# Sus scrofa Glutamyl-tRNA(Gln) amidotransferase subunit A, mitochondrial (QRSL1)

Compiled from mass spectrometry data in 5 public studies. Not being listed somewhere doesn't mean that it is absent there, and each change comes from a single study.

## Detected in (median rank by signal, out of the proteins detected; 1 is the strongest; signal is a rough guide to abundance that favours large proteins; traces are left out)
anterior pituitary cells | no. 2200 of 6400 (1 study)
pancreas | no. 2500 of 6000 (1 study)
distal colon | no. 1900 of 3200 (1 study)
caudate nucleus | no. 3000 of 5100 (1 study)
pancreatic ductal organoids | no. 4400 of 8300 (1 study)